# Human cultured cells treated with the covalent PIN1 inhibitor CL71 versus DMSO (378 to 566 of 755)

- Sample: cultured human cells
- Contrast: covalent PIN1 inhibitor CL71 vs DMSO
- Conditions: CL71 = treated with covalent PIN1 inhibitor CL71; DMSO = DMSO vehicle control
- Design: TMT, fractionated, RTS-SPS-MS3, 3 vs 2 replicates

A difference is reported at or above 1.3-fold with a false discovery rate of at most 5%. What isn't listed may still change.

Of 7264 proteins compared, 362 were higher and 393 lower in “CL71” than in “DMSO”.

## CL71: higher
- PROCR (Endothelial protein C receptor) [Q9UNN8]: 1.4-fold, 3/3 agree, q=0.0002
- BICD1 (Protein bicaudal D homolog 1) [Q96G01]: 1.4-fold, 3/3 agree, q=2e-05
- ZDHHC23 (Palmitoyltransferase ZDHHC23) [Q8IYP9]: 1.4-fold, 3/3 agree, q=0.004
- BCAR3 (Breast cancer anti-estrogen resistance protein 3) [O75815]: 1.4-fold, 3/3 agree, q=0.0005
- TRAM1 (Translocating chain-associated membrane protein 1) [Q15629]: 1.4-fold, 3/3 agree, q=0.0001
- PTGR1 (Prostaglandin reductase 1) [Q14914]: 1.4-fold, 3/3 agree, q=0.0001
- JUNB (Transcription factor JunB) [P17275]: 1.4-fold, 3/3 agree, q=7e-05
- FBXO30 (F-box only protein 30) [Q8TB52]: 1.4-fold, 3/3 agree, q=3e-05
- EMC3 (ER membrane protein complex subunit 3) [Q9P0I2]: 1.4-fold, 3/3 agree, q=5e-05
- FGF2 (Fibroblast growth factor 2) [P09038]: 1.4-fold, 3/3 agree, q=0.0007
- KCTD9 (BTB/POZ domain-containing protein KCTD9) [Q7L273]: 1.4-fold, 3/3 agree, q=5e-05
- SDF2 (Stromal cell-derived factor 2) [Q99470]: 1.4-fold, 3/3 agree, q=3e-05
- RAB27A (Ras-related protein Rab-27A) [P51159]: 1.4-fold, 3/3 agree, q=0.0004
- MORC2 (ATPase MORC2) [Q9Y6X9]: 1.4-fold, 3/3 agree, q=3e-05
- TOMM6 (Mitochondrial import receptor subunit TOM6 homolog) [Q96B49]: 1.4-fold, 3/3 agree, q=0.02
- BSCL2 (Seipin) [Q96G97]: 1.4-fold, 3/3 agree, q=0.002
- ITPRIP (Inositol 1,4,5-trisphosphate receptor-interacting protein) [Q8IWB1]: 1.4-fold, 3/3 agree, q=0.0003
- TXNRD1 (Thioredoxin reductase 1, cytoplasmic) [Q16881]: 1.4-fold, 3/3 agree, q=3e-05
- SLC1A4 (Neutral amino acid transporter A) [P43007]: 1.4-fold, 3/3 agree, q=0.0002
- SEC24D (Protein transport protein Sec24D) [O94855]: 1.4-fold, 3/3 agree, q=3e-05
- ZKSCAN3 (Zinc finger protein with KRAB and SCAN domains 3) [Q9BRR0]: 1.4-fold, 3/3 agree, q=0.003
- SPRY4 (Protein sprouty homolog 4) [Q9C004]: 1.4-fold, 3/3 agree, q=3e-05
- UBL5 (Ubiquitin-like protein 5) [Q9BZL1]: 1.4-fold, 3/3 agree, q=0.0002
- G6PD (Glucose-6-phosphate 1-dehydrogenase) [P11413]: 1.4-fold, 3/3 agree, q=3e-05
- CXCL16 (C-X-C motif chemokine 16) [Q9H2A7]: 1.4-fold, 3/3 agree, q=0.0009
- GAB1 (GRB2-associated-binding protein 1) [Q13480]: 1.4-fold, 3/3 agree, q=0.0007
- SULT1A1 (Sulfotransferase 1A1) [P50225]: 1.4-fold, 3/3 agree, q=0.0002
- PCGF5 (Polycomb group RING finger protein 5) [Q86SE9]: 1.4-fold, 3/3 agree, q=0.01
- SLC12A5 (Solute carrier family 12 member 5) [Q9H2X9]: 1.4-fold, 3/3 agree, q=0.002
- KLHDC10 (Kelch domain-containing protein 10) [Q6PID8]: 1.4-fold, 3/3 agree, q=0.0005
- HOXC9 (Homeobox protein Hox-C9) [P31274]: 1.4-fold, 3/3 agree, q=0.002
- HTRA2 (Serine protease HTRA2, mitochondrial) [O43464]: 1.4-fold, 3/3 agree, q=0.0009
- TAP1 (Antigen peptide transporter 1) [Q03518]: 1.4-fold, 3/3 agree, q=0.0009
- CTSL (Procathepsin L) [P07711]: 1.4-fold, 3/3 agree, q=0.0005
- RBPMS2 (RNA-binding protein with multiple splicing 2) [Q6ZRY4]: 1.4-fold, 3/3 agree, q=0.005
- NCEH1 (Neutral cholesterol ester hydrolase 1) [Q6PIU2]: 1.4-fold, 3/3 agree, q=9e-05
- SERPINE1 (Plasminogen activator inhibitor 1) [P05121]: 1.4-fold, 3/3 agree, q=0.003
- CARD19 (Caspase recruitment domain-containing protein 19) [Q96LW7]: 1.4-fold, 3/3 agree, q=0.0007
- CLNS1A (Methylosome subunit pICln) [P54105]: 1.4-fold, 3/3 agree, q=3e-05
- KATNBL1 (KATNB1-like protein 1) [Q9H079]: 1.4-fold, 3/3 agree, q=0.0007
- SRR (Serine racemase) [Q9GZT4]: 1.4-fold, 3/3 agree, q=0.0003
- GTSE1 (G2 and S phase-expressed protein 1) [Q9NYZ3]: 1.4-fold, 3/3 agree, q=0.0002
- B3GALT6 (Beta-1,3-galactosyltransferase 6) [Q96L58]: 1.4-fold, 3/3 agree, q=0.0008
- TGFB1 (Transforming growth factor beta-1 proprotein) [P01137]: 1.4-fold, 3/3 agree, q=0.0009
- ERVK3-1 (Endogenous retrovirus group K3 member 1) [A0A0U1RQV1]: 1.4-fold, 3/3 agree, q=0.0007
- CLK1 (Dual specificity protein kinase CLK1) [P49759]: 1.4-fold, 3/3 agree, q=3e-05
- LATS2 (Serine/threonine-protein kinase LATS2) [Q9NRM7]: 1.4-fold, 3/3 agree, q=0.05
- CEP120 (Centrosomal protein of 120 kDa) [Q8N960]: 1.4-fold, 3/3 agree, q=6e-05
- IMMP2L (Mitochondrial inner membrane protease subunit 2) [Q96T52]: 1.4-fold, 3/3 agree, q=0.0005
- CDKN2AIPNL (CDKN2AIP N-terminal-like protein) [Q96HQ2]: 1.4-fold, 3/3 agree, q=0.009
- TMED5 (Transmembrane emp24 domain-containing protein 5) [Q9Y3A6]: 1.4-fold, 3/3 agree, q=0.0009
- TDRKH (Tudor and KH domain-containing protein) [Q9Y2W6]: 1.4-fold, 3/3 agree, q=6e-05
- ZNF268 (Zinc finger protein 268) [Q14587]: 1.4-fold, 3/3 agree, q=0.02
- SEC11C (Signal peptidase complex catalytic subunit SEC11C) [Q9BY50]: 1.4-fold, 3/3 agree, q=0.0003
- FBXL12 (F-box/LRR-repeat protein 12) [Q9NXK8]: 1.4-fold, 3/3 agree, q=0.0009
- PGM2L1 (Glucose 1,6-bisphosphate synthase) [Q6PCE3]: 1.4-fold, 3/3 agree, q=0.0002
- FBXW11 (F-box/WD repeat-containing protein 11) [Q9UKB1]: 1.4-fold, 3/3 agree, q=0.04
- C2orf49 (Ashwin) [Q9BVC5]: 1.4-fold, 3/3 agree, q=0.0004
- ADAM17 (Disintegrin and metalloproteinase domain-containing protein 17) [P78536]: 1.4-fold, 3/3 agree, q=4e-05
- TMEM230 (Transmembrane protein 230) [Q96A57]: 1.4-fold, 3/3 agree, q=7e-05
- SCPEP1 (Retinoid-inducible serine carboxypeptidase) [Q9HB40]: 1.4-fold, 3/3 agree, q=0.0002
- SNIP1 (Smad nuclear-interacting protein 1) [Q8TAD8]: 1.4-fold, 3/3 agree, q=5e-05
- JAK1 (Tyrosine-protein kinase JAK1) [P23458]: 1.4-fold, 3/3 agree, q=5e-05
- ZXDC (Zinc finger protein ZXDC) [Q2QGD7]: 1.4-fold, 3/3 agree, q=0.007
- CYB5R1 (NADH-cytochrome b5 reductase 1) [Q9UHQ9]: 1.4-fold, 3/3 agree, q=0.0001
- TMEM41B (Transmembrane protein 41B) [Q5BJD5]: 1.4-fold, 3/3 agree, q=0.0006
- ZRANB1 (Ubiquitin thioesterase ZRANB1) [Q9UGI0]: 1.4-fold, 3/3 agree, q=0.0007
- TDG (G/T mismatch-specific thymine DNA glycosylase) [Q13569]: 1.4-fold, 3/3 agree, q=0.0007
- ETS1 (Protein C-ets-1) [P14921]: 1.4-fold, 3/3 agree, q=0.006
- AP1S2 (AP-1 complex subunit sigma-2) [P56377]: 1.4-fold, 3/3 agree, q=0.004
- UBE2A (Ubiquitin-conjugating enzyme E2 A) [P49459]: 1.4-fold, 3/3 agree, q=0.0004
- CA13 (Carbonic anhydrase 13) [Q8N1Q1]: 1.4-fold, 3/3 agree, q=0.0004
- GMIP (GEM-interacting protein) [Q9P107]: 1.4-fold, 3/3 agree, q=8e-05
- FN1 (Fibronectin) [P02751]: 1.4-fold, 3/3 agree, q=0.001
- GNPDA2 (Glucosamine-6-phosphate deaminase 2) [Q8TDQ7]: 1.4-fold, 3/3 agree, q=0.001
- DMTF1 (Cyclin-D-binding Myb-like transcription factor 1) [Q9Y222]: 1.4-fold, 3/3 agree, q=0.0007
- ZNHIT1 (Zinc finger HIT domain-containing protein 1) [O43257]: 1.4-fold, 3/3 agree, q=0.0007
- EMC4 (ER membrane protein complex subunit 4) [Q5J8M3]: 1.4-fold, 3/3 agree, q=0.0004
- CREBZF (CREB/ATF bZIP transcription factor) [Q9NS37]: 1.4-fold, 3/3 agree, q=0.01
- ACOT13 (Acyl-coenzyme A thioesterase 13) [Q9NPJ3]: 1.4-fold, 3/3 agree, q=0.0002
- TSC1 (Hamartin) [A0A2R8Y5S3]: 1.4-fold, 3/3 agree, q=5e-05
- TCF7 (Transcription factor 7) [P36402]: 1.4-fold, 3/3 agree, q=0.01
- IFT25 (Intraflagellar transport protein 25 homolog) [Q9Y547]: 1.4-fold, 3/3 agree, q=0.003
- CDKN2D (Cyclin-dependent kinase 4 inhibitor D) [P55273]: 1.4-fold, 3/3 agree, q=0.003
- TMBIM1 (Protein lifeguard 3) [Q969X1]: 1.4-fold, 3/3 agree, q=0.01
- AP1S1 (AP-1 complex subunit sigma-1A) [P61966]: 1.4-fold, 3/3 agree, q=0.0005
- ZER1 (Protein zer-1 homolog) [Q7Z7L7]: 1.3-fold, 3/3 agree, q=0.007
- DIP2C (Disco-interacting protein 2 homolog C) [Q9Y2E4]: 1.3-fold, 3/3 agree, q=0.0004
- NIT1 (Deaminated glutathione amidase) [Q86X76]: 1.3-fold, 3/3 agree, q=0.01
- FAF2 (FAS-associated factor 2) [Q96CS3]: 1.3-fold, 3/3 agree, q=0.0001
- AGPAT4 (1-acyl-sn-glycerol-3-phosphate acyltransferase delta) [Q9NRZ5]: 1.3-fold, 3/3 agree, q=0.003
- NUB1 (NEDD8 ultimate buster 1) [Q9Y5A7]: 1.3-fold, 3/3 agree, q=7e-05
- ANGEL1 (Protein angel homolog 1) [Q9UNK9]: 1.3-fold, 3/3 agree, q=0.0007
- MDM2 (E3 ubiquitin-protein ligase Mdm2) [Q00987]: 1.3-fold, 3/3 agree, q=0.002
- CCDC82 (Coiled-coil domain-containing protein 82) [Q8N4S0]: 1.3-fold, 3/3 agree, q=0.01

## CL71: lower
- CCDC18 (Coiled-coil domain-containing protein 18) [Q5T9S5]: 1.4-fold, 3/3 agree, q=0.003
- TNS3 (Tensin-3) [Q68CZ2]: 1.4-fold, 3/3 agree, q=6e-05
- PKN3 (Serine/threonine-protein kinase N3) [Q6P5Z2]: 1.4-fold, 3/3 agree, q=0.002
- SDC1 (Syndecan-1) [P18827]: 1.4-fold, 3/3 agree, q=0.0002
- ARHGAP18 (Rho GTPase-activating protein 18) [Q8N392]: 1.4-fold, 3/3 agree, q=2e-05
- DYNC2I2 (Cytoplasmic dynein 2 intermediate chain 2) [Q96EX3]: 1.4-fold, 3/3 agree, q=0.0005
- DZIP3 (E3 ubiquitin-protein ligase DZIP3) [Q86Y13]: 1.4-fold, 3/3 agree, q=0.002
- ALDH1A3 (Retinaldehyde dehydrogenase 3) [P47895]: 1.4-fold, 3/3 agree, q=2e-05
- TONSL (Tonsoku-like protein) [Q96HA7]: 1.4-fold, 3/3 agree, q=0.0001
- SNAPC2 (snRNA-activating protein complex subunit 2) [Q13487]: 1.4-fold, 3/3 agree, q=0.0004
- POLD1 (DNA polymerase delta catalytic subunit) [P28340]: 1.4-fold, 3/3 agree, q=7e-05
- COL6A2 (Collagen alpha-2(VI) chain) [P12110]: 1.4-fold, 3/3 agree, q=0.0002
- OARD1 (ADP-ribose glycohydrolase OARD1) [Q9Y530]: 1.4-fold, 3/3 agree, q=0.0002
- SBF2 (Myotubularin-related protein 13) [Q86WG5]: 1.4-fold, 3/3 agree, q=0.0004
- FGFBP1 (Fibroblast growth factor-binding protein 1) [Q14512]: 1.4-fold, 3/3 agree, q=0.003
- KIF20B (Kinesin-like protein KIF20B) [Q96Q89]: 1.4-fold, 3/3 agree, q=5e-05
- ALDH3B1 (Aldehyde dehydrogenase family 3 member B1) [P43353]: 1.4-fold, 3/3 agree, q=0.0002
- ARHGEF3 (Rho guanine nucleotide exchange factor 3) [Q9NR81]: 1.4-fold, 3/3 agree, q=0.0007
- PABIR2 (PABIR family member 2) [Q7Z309]: 1.4-fold, 3/3 agree, q=0.0005
- FAM3C (Protein FAM3C) [Q92520]: 1.4-fold, 3/3 agree, q=3e-05
- ZHX1 (Zinc fingers and homeoboxes protein 1) [Q9UKY1]: 1.4-fold, 3/3 agree, q=2e-05
- ITPRID2 (Protein ITPRID2) [P28290]: 1.4-fold, 3/3 agree, q=3e-05
- TIMELESS (Protein timeless homolog) [Q9UNS1]: 1.4-fold, 3/3 agree, q=3e-05
- ZIC2 (Zinc finger protein ZIC 2) [O95409]: 1.4-fold, 3/3 agree, q=0.001
- DPH1 (2-(3-amino-3-carboxypropyl)histidine synthase subunit 1) [Q9BZG8]: 1.4-fold, 3/3 agree, q=0.0006
- CDC20 (Cell division cycle protein 20 homolog) [Q12834]: 1.4-fold, 3/3 agree, q=0.0007
- FDX1 (Adrenodoxin, mitochondrial) [P10109]: 1.4-fold, 3/3 agree, q=3e-05
- DHRS13 (Dehydrogenase/reductase SDR family member 13) [Q6UX07]: 1.4-fold, 3/3 agree, q=0.0002
- MTERF3 (Transcription termination factor 3, mitochondrial) [Q96E29]: 1.4-fold, 3/3 agree, q=3e-05
- FAM161A (Protein FAM161A) [Q3B820]: 1.4-fold, 3/3 agree, q=0.007
- PLIN2 (Perilipin-2) [Q99541]: 1.4-fold, 3/3 agree, q=0.001
- INPP5E (Phosphatidylinositol polyphosphate 5-phosphatase type IV) [Q9NRR6]: 1.4-fold, 3/3 agree, q=0.001
- PTS (6-pyruvoyl tetrahydrobiopterin synthase) [Q03393]: 1.4-fold, 3/3 agree, q=5e-05
- COMMD3-BMI1 (COMMD3-BMI1 readthrough) [R4GMX3]: 1.4-fold, 3/3 agree, q=0.0006
- FRMD5 (FERM domain-containing protein 5) [Q7Z6J6]: 1.4-fold, 3/3 agree, q=0.0002
- ZFP1 (Zinc finger protein 1 homolog) [Q6P2D0]: 1.4-fold, 3/3 agree, q=0.0001
- PPIL2 (RING-type E3 ubiquitin-protein ligase PPIL2) [Q13356]: 1.4-fold, 3/3 agree, q=4e-05
- TMEM131L (Transmembrane protein 131-like) [A2VDJ0]: 1.4-fold, 3/3 agree, q=0.006
- DNAAF5 (Dynein axonemal assembly factor 5) [Q86Y56]: 1.4-fold, 3/3 agree, q=3e-05
- METTL17 (Ribosome assembly protein METTL17, mitochondrial) [Q9H7H0]: 1.4-fold, 3/3 agree, q=4e-05
- ZNF696 (Zinc finger protein 696) [Q9H7X3]: 1.4-fold, 3/3 agree, q=0.001
- PIBF1 (Progesterone-induced-blocking factor 1) [Q8WXW3]: 1.4-fold, 3/3 agree, q=3e-05
- MID1IP1 (Mid1-interacting protein 1) [Q9NPA3]: 1.4-fold, 3/3 agree, q=7e-05
- ISCA2 (Iron-sulfur cluster assembly 2 homolog, mitochondrial) [Q86U28]: 1.4-fold, 3/3 agree, q=0.0002
- TARS2 (Threonine--tRNA ligase, mitochondrial) [Q9BW92]: 1.4-fold, 3/3 agree, q=3e-05
- ACAT1 (Acetyl-CoA acetyltransferase, mitochondrial) [P24752]: 1.4-fold, 3/3 agree, q=3e-05
- POLR3A (DNA-directed RNA polymerase III subunit RPC1) [O14802]: 1.4-fold, 3/3 agree, q=3e-05
- DNM3 (Dynamin-3) [Q9UQ16]: 1.4-fold, 3/3 agree, q=0.003
- SAMD1 (Sterile alpha motif domain-containing protein 1) [Q6SPF0]: 1.4-fold, 3/3 agree, q=0.0003
- TRIM65 (E3 ubiquitin-protein ligase TRIM65) [Q6PJ69]: 1.4-fold, 3/3 agree, q=0.0001
- USP1 (Ubiquitin carboxyl-terminal hydrolase 1) [O94782]: 1.4-fold, 3/3 agree, q=0.0005
- NHS (Actin remodeling regulator NHS) [Q6T4R5]: 1.4-fold, 3/3 agree, q=0.0007
- ANKMY2 (Ankyrin repeat and MYND domain-containing protein 2) [Q8IV38]: 1.4-fold, 3/3 agree, q=0.0002
- COQ7 (NADPH-dependent 3-demethoxyubiquinone 3-hydroxylase, mitochondrial) [Q99807]: 1.4-fold, 3/3 agree, q=0.002
- ZBED1 (E3 SUMO-protein ligase ZBED1) [O96006]: 1.4-fold, 3/3 agree, q=0.001
- ATF6B (Cyclic AMP-dependent transcription factor ATF-6 beta) [Q99941]: 1.4-fold, 3/3 agree, q=0.006
- SLC2A1 (Solute carrier family 2, facilitated glucose transporter member 1) [P11166]: 1.4-fold, 3/3 agree, q=3e-05
- ATAD5 (ATPase family AAA domain-containing protein 5) [Q96QE3]: 1.4-fold, 3/3 agree, q=0.002
- UHRF1 (E3 ubiquitin-protein ligase UHRF1) [Q96T88]: 1.4-fold, 3/3 agree, q=3e-05
- PSRC1 (Proline/serine-rich coiled-coil protein 1) [Q6PGN9]: 1.4-fold, 3/3 agree, q=0.001
- KLF16 (Krueppel-like factor 16) [Q9BXK1]: 1.4-fold, 3/3 agree, q=0.002
- TOP2A (DNA topoisomerase 2-alpha) [P11388]: 1.4-fold, 3/3 agree, q=4e-05
- POLR2C (DNA-directed RNA polymerase II subunit RPB3) [P19387]: 1.4-fold, 3/3 agree, q=3e-05
- MTO1 (5-taurinomethyluridine-[tRNA] synthase subunit MTO1, mitochondrial) [Q9Y2Z2]: 1.4-fold, 3/3 agree, q=8e-05
- NACC1 (Nucleus accumbens-associated protein 1) [Q96RE7]: 1.4-fold, 3/3 agree, q=7e-05
- KNL1 (Outer kinetochore KNL1 complex subunit KNL1) [Q8NG31]: 1.4-fold, 3/3 agree, q=3e-05
- AP1G2 (AP-1 complex subunit gamma-like 2) [O75843]: 1.4-fold, 3/3 agree, q=0.0003
- CD109 (CD109 antigen) [Q6YHK3]: 1.4-fold, 3/3 agree, q=4e-05
- MSL1 (Male-specific lethal 1 homolog) [Q68DK7]: 1.4-fold, 3/3 agree, q=0.002
- NFIL3 (Nuclear factor interleukin-3-regulated protein) [Q16649]: 1.4-fold, 3/3 agree, q=0.002
- LAMB1 (Laminin subunit beta-1) [P07942]: 1.4-fold, 3/3 agree, q=4e-05
- ALMS1 (Centrosome-associated protein ALMS1) [Q8TCU4]: 1.4-fold, 3/3 agree, q=5e-05
- MANBA (Beta-mannosidase) [O00462]: 1.4-fold, 3/3 agree, q=0.0003
- PLEKHA7 (Pleckstrin homology domain-containing family A member 7) [Q6IQ23]: 1.4-fold, 3/3 agree, q=0.001
- TINAGL1 (Tubulointerstitial nephritis antigen-like) [Q9GZM7]: 1.4-fold, 3/3 agree, q=0.0009
- FBXO4 (F-box only protein 4) [Q9UKT5]: 1.4-fold, 3/3 agree, q=0.002
- BRAT1 (Integrator complex assembly factor BRAT1) [Q6PJG6]: 1.4-fold, 3/3 agree, q=4e-05
- GLDC (Glycine dehydrogenase (decarboxylating), mitochondrial) [P23378]: 1.4-fold, 3/3 agree, q=0.004
- RPGR (X-linked retinitis pigmentosa GTPase regulator) [Q92834]: 1.4-fold, 3/3 agree, q=0.006
- DPH2 (2-(3-amino-3-carboxypropyl)histidine synthase subunit 2) [Q9BQC3]: 1.4-fold, 3/3 agree, q=7e-05
- CIRBP (Cold-inducible RNA-binding protein) [Q14011]: 1.4-fold, 3/3 agree, q=4e-05
- DERPC (Decreased expression in renal and prostate cancer protein) [P0CG12]: 1.4-fold, 3/3 agree, q=0.0003
- CENPS (Centromere protein S) [Q8N2Z9]: 1.4-fold, 3/3 agree, q=9e-05
- P3H3 (Prolyl 3-hydroxylase 3) [Q8IVL6]: 1.4-fold, 3/3 agree, q=8e-05
- WWP2 (NEDD4-like E3 ubiquitin-protein ligase WWP2) [O00308]: 1.4-fold, 3/3 agree, q=0.0002
- PLK1 (Serine/threonine-protein kinase PLK1) [P53350]: 1.4-fold, 3/3 agree, q=4e-05
- SCD (Stearoyl-CoA desaturase) [O00767]: 1.4-fold, 3/3 agree, q=0.001
- NBN (Nibrin) [O60934]: 1.4-fold, 3/3 agree, q=5e-05
- ELP5 (Elongator complex protein 5) [Q8TE02]: 1.4-fold, 3/3 agree, q=0.0003
- CDK5RAP1 (Mitochondrial tRNA methylthiotransferase CDK5RAP1) [Q96SZ6]: 1.4-fold, 3/3 agree, q=4e-05
- CKMT1A (Creatine kinase U-type, mitochondrial) [P12532]: 1.4-fold, 3/3 agree, q=3e-05
- OGDHL (2-oxoglutarate dehydrogenase-like, mitochondrial) [Q9ULD0]: 1.4-fold, 3/3 agree, q=0.0007
- MEX3D (RNA-binding protein MEX3D) [Q86XN8]: 1.4-fold, 3/3 agree, q=0.0001
- TLE3 (Transducin-like enhancer protein 3) [Q04726]: 1.4-fold, 3/3 agree, q=5e-05